== Plasmalemma vesicle-associated protein (Plvap) in Mus musculus ==

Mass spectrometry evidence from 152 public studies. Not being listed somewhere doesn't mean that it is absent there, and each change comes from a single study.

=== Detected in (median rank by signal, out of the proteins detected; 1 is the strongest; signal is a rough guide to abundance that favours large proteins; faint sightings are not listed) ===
- cardiac endothelial cells  rank 180 of 2100 (1 study)
- intestinal juice  rank 120 of 370 (1 study)
- lung tumor  rank 500 of 5500 (1 study)
- lung  rank 490 of 5000 (22 studies, middle half 380 to 590)
- intestinal crypt (Paneth cell-enriched)  rank 320 of 1000 (1 study)
- bEnd.3 cells  rank 760 of 5300 (2 studies, 660 to 860)
- intestinal villus  rank 520 of 1000 (1 study)
- mammary xenograft tumor (Homo sapiens with Mus musculus)  rank 1500 of 8100 (1 study)
- glomerulus  rank 1300 of 6100 (5 studies, 790 to 2200)
- kidney  rank 1200 of 5100 (25 studies, middle half 1000 to 1300)
- jejunum  rank 1700 of 7600 (2 studies, 940 to 2400)
- pancreas  rank 1900 of 7400 (2 studies, 1600 to 2100)
- right atrium  rank 1600 of 5500 (2 studies, 1500 to 1700)
- subcutaneous adipose tissue  rank 2000 of 8700 (1 study)
- abscess interface (Mus musculus with Staphylococcus aureus)  rank 1000 of 2200 (1 study)
- muscle  rank 1300 of 3500 (1 study)
- intestine  rank 1800 of 6000 (4 studies, 990 to 2700)
- tendon  rank 1400 of 3600 (1 study)
- visceral adipose tissue  rank 2200 of 8700 (1 study)
- ileum  rank 1900 of 6100 (1 study)
- stomach  rank 2100 of 7700 (3 studies, 1900 to 3200)
- left atrium  rank 1800 of 5300 (2 studies, 1500 to 2000)
- kidney cortex  rank 1000 of 1700 (1 study)
- diaphragm  rank 2000 of 6100 (1 study)
- fetal liver HSPCs  rank 1600 of 3800 (1 study)
- colon  rank 2400 of 7500 (5 studies, 1100 to 2400)
- subcutaneous white adipose tissue  rank 2200 of 6100 (3 studies, 1800 to 3300)
- kidney glomerulus  rank 2600 of 8800 (1 study)
- superior mesenteric artery  rank 1400 of 2400 (1 study)
- small intestine  rank 2200 of 6000 (2 studies, 1800 to 2600)
- blood plasma  rank 1400 of 2400 (1 study)
- gonadal adipose tissue  rank 2400 of 6400 (1 study)
- spleen  rank 2600 of 7500 (9 studies, middle half 2200 to 3000)
- proximal colon  rank 2300 of 5900 (1 study)
- glomeruli  rank 3100 of 9700 (1 study)
- heart left ventricle  rank 2400 of 5100 (1 study)
- distal colon  rank 2600 of 6000 (1 study)
- epididymal white adipose tissue  rank 2600 of 5500 (4 studies, 1200 to 2900)
- thoracic aorta  rank 3100 of 7900 (1 study)
- liver sinusoidal endothelial cells  rank 3000 of 6500 (1 study)
- gonadal white adipocytes  rank 3300 of 7600 (1 study)
- paw skin  rank 3100 of 6900 (2 studies, 2800 to 3500)
- sciatic nerve  rank 3200 of 7000 (3 studies, 3000 to 4200)
- colon (Mus musculus with Citrobacter rodentium)  rank 2600 of 4700 (1 study)
- liver  rank 3000 of 5800 (41 studies, middle half 2400 to 3500)
- large intestine  rank 3400 of 7300 (1 study)
- aorta  rank 2800 of 4800 (1 study)
- lung neutrophils  rank 2500 of 3800 (1 study)
- thymus  rank 3600 of 8000 (1 study)
- somites  rank 3600 of 7500 (1 study)
- liver-recruited macrophages  rank 2800 of 4600 (1 study)
- dorsal root ganglion  rank 3700 of 7900 (3 studies, 2100 to 4100)
- adipose tissue  rank 3400 of 6500 (1 study)
- NIH-3T3 cells  rank 3200 of 5700 (1 study)
- heart  rank 2900 of 4500 (8 studies, middle half 2400 to 3100)
- pancreatic islets  rank 3400 of 5500 (1 study)
- brown adipose tissue  rank 3600 of 6000 (3 studies, 2200 to 4000)
- skeletal muscle  rank 4200 of 7500 (2 studies, 4100 to 4300)
- kidney tubules  rank 4100 of 6100 (2 studies, 3700 to 4400)
- anterior presomitic mesoderm  rank 4600 of 7500 (1 study)

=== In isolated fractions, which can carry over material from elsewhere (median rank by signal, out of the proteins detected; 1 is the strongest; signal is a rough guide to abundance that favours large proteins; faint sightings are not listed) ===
- lung, integral membranes  rank 92 of 2200 (1 study)
- small intestinal epithelial cells, membranes  rank 320 of 6400 (1 study)
- dermal microvascular endothelial cells, extracellular vesicles  rank 280 of 3300 (1 study)
- spleen, integral membranes  rank 270 of 2200 (1 study)
- lung, nuclear extract  rank 620 of 7400 (1 study)
- lung, extracellular vesicles  rank 440 of 2600 (1 study)
- kidney, integral membranes  rank 360 of 1700 (1 study)
- lung, insoluble fraction  rank 390 of 2000 (1 study)
- kidney, extracted fraction  rank 470 of 2300 (1 study)
- lung, soluble fraction  rank 470 of 1900 (1 study)
- brain endothelial cells, culture medium  rank 530 of 2000 (1 study)
- heart, mitochondria  rank 730 of 3000 (1 study)
- small intestinal epithelial cells, cytosol  rank 1200 of 4900 (1 study)
- kidney, nuclear extract  rank 1500 of 7200 (1 study)

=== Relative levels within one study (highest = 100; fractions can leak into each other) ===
- left atrium 100, right atrium 99, right ventricle 7
- kidney 100, liver 29, brain 18
- intestinal crypt (Paneth cell-enriched) 100, intestinal villus 55, intestinal smooth muscle 27
- lung 100, thymus 1
- kidney 100, liver 24, brain 12
- lung 100, subcutaneous white adipose tissue 24, kidney 21, stomach 20, down to bone marrow 6
- somites 100, anterior presomitic mesoderm 54, posterior presomitic mesoderm 30

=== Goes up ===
- Compound 27 Elovl1 inhibitor (5 days) vs vehicle [cytoplasmic fraction of bone marrow cells from INR leukemic mice co-cultured with bone marrow endothelial cells]: 3.3× (n=3)
- Compound 27 Elovl1 inhibitor (7 days) vs vehicle [membrane fraction of bone marrow cells from INR leukemic mice co-cultured with bone marrow endothelial cells]: 3.5× (n=3)
- treated vs untreated [distal colon of mice]: 1.7× (n=8)
- 4 weeks vs 1 week of age [kidney of C57BL/6J mice]: 2.2× (n=10)
- CDAHFD vs regular chow [liver of mice]: 1.6× (n=6)
- 4 weeks vs 1 week of age [liver of C57BL/6J mice]: 1.7× (n=10)
- C26 tumour-bearing cachexia vs PBS control, both vehicle-treated [liver of adult male CD2F1 mice]: 1.5× (n=4)

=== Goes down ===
- DSS colitis day 10 vs healthy [decellularized extracellular matrix of colon from mice]: 1.8× (n=5)
- oxaliplatin (50 uM, 48 h) vs vehicle [cultured dorsal root ganglion explants of adult wild-type mice]: 1.7× (n=4)
- oxaliplatin (25 uM, 48 h) vs vehicle [cultured dorsal root ganglion explants of adult wild-type mice]: 1.9× (n=4)
- Rbm20 R636Q knock-in vs wild type [NP-40 soluble fraction of left ventricles of 14-17 week old mice]: 1.3× (n=6)
- unilateral ureteral obstruction vs sham operation [kidney of adult mice]: 1.6× (n=5)
- liver-specific Uox knockout vs control [kidney of mice with hepatocyte-specific Uox deletion and control mice]: 1.5× (n=6)
- hepatocyte Tsc1 knockout with RagA GTP vs wild type [livers of adult female mice after 24 h fasting]: 1.5× (n=4)
- bleomycin-induced fibrosis at day 28 vs healthy day 0 [lung tissue of mice]: 2.2× (n=4)
- bleomycin vs saline, in Vcan heterozygous mice [lung tissue of mice]: 2.4× (n=3)
- bleomycin (21 days) vs PBS, in wild type [lung of adult C57BL/6J mice]: 1.8× (n=3)
- 24 h 2D culture of primary hepatocytes vs whole liver [primary hepatocytes isolated from liver of adult male C57BL/6NTac mice and 2D-cultured vs liver of adult male C57BL/6NTac mice]: quantified only in Liver (n=8)

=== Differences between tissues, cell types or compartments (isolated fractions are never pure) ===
- dorsal spinal cord vs dorsal root ganglia [Mus musculus]: quantified only in DRG (n=6)
- crypt region (Paneth cell-enriched) vs smooth muscle [laser-capture microdissected regions of mouse small intestine]: 3.6× higher (n=3)
- villi vs crypts, both pair-fed [Mus musculus]: 2.7× higher (n=7)
- kidney vs brain [Mus musculus]: 5.6× higher (n=2)
- kidney vs brain [Mus musculus]: 8.2× higher (n=2)
- kidney vs liver, ZT4 [Mus musculus nuclear extract]: 8.4× higher (n=3)
- kidney vs liver, ZT7 [Mus musculus nuclear extract]: 5.9× higher (n=3)
- kidney vs liver, ZT10 [Mus musculus nuclear extract]: 4× higher (n=3)
- liver vs kidney [Mus musculus]: 2.6× lower (n=4)
- liver vs brain [Mus musculus]: 2× higher (n=2)
- lung vs liver [Mus musculus membranes]: 660× higher (n=3)
- lung vs liver, ZT7 [Mus musculus nuclear extract]: 14× higher (n=3)
- lung vs liver, ZT10 [Mus musculus nuclear extract]: 30× higher (n=3)
- right atrium vs right ventricle [heart tissue of mice]: 13× higher (n=3)
- tendon vs muscle-tendon junction [soleus muscle of mice, dissected into parts]: 5.4× higher (n=4)

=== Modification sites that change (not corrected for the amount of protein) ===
- S4 phosphorylation (Q91VC4): 32 °C vs 37 °C, both in 350 mOsm/l medium [quiescent primary lung fibroblasts from mice, grown to confluence in culture]: 1.6× lower (n=2)